## GOLT1B (Uncharacterized protein), Gallus gallus

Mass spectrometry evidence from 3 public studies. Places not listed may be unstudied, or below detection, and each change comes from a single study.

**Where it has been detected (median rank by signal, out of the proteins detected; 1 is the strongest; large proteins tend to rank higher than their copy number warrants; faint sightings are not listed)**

  DT40 cells  no. 2200 of 4100 (1 study)
  chondrogenic micromass culture  no. 3000 of 5900 (1 study)
  midbrain  no. 3100 of 5800 (1 study)